**LTPG5 – Non-specific lipid transfer protein GPI-anchored 5, Arabidopsis thaliana**

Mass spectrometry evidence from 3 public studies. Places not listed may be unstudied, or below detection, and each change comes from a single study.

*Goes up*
- pNHP1 line vs wild type [leaves of 28-day-old Arabidopsis thaliana plants]: 6× (n=3)
- pNHP2 line vs wild type [leaves of 28-day-old Arabidopsis thaliana plants]: 7.9× (n=3)
- nitrogen starvation vs control with nitrogen [Arabidopsis thaliana Col-0 plants]: 3.2× (n=4)
- nitrogen starvation vs control with nitrogen, in atg5 knockout [Arabidopsis thaliana plants]: 5.3× (n=4)
- nitrogen starvation vs control with nitrogen, in atg7 knockout [Arabidopsis thaliana plants]: 3× (n=4)
- nitrogen starvation vs control with nitrogen, in atg8 nine-gene mutant [Arabidopsis thaliana plants]: 2.4× (n=4)

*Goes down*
- 150 mM NaCl for 2 days vs untreated, in Col-0 [seedlings of Arabidopsis thaliana Col-0]: quantified only in Col-0 control (n=3)
- carbon starvation vs control with carbon, in atg5 knockout [Arabidopsis thaliana plants]: 1.6× (n=4)
- carbon starvation vs control with carbon, in atg7 knockout [Arabidopsis thaliana plants]: 1.9× (n=4)